Sus scrofa Nucleoporin 214 (NUP214)

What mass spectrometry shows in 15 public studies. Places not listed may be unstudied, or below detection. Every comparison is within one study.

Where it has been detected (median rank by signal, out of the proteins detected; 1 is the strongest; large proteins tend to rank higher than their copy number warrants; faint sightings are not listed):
- anterior pituitary cells	no. 1400 of 6400 (1 study)
- endometrium	no. 1400 of 5100 (1 study)
- granulosa cells	no. 1200 of 3700 (2 studies, 490 to 2000)
- pancreatic ductal organoids	no. 2100 of 8300 (1 study)
- peripheral blood mononuclear cells	no. 1300 of 2800 (1 study)
- ileum	no. 1600 of 3300 (1 study)
- oocytes	no. 1200 of 1700 (1 study)
- left ventricle	no. 2000 of 5000 (1 study)
- pancreas	no. 2300 of 6500 (2 studies, 2200 to 2400)
- stomach pylorus	no. 1600 of 3000 (1 study)
- left atrium	no. 2100 of 5200 (1 study)
- right ventricle	no. 2100 of 5000 (1 study)
- right atrium	no. 2100 of 5200 (1 study)
- cecum	no. 2100 of 3500 (1 study)
- longissimus dorsi muscle	no. 2600 of 5100 (1 study)
- liver	no. 3200 of 5600 (1 study)
- lung	no. 3100 of 4600 (1 study)
- lung	no. 3600 of 6100 (1 study)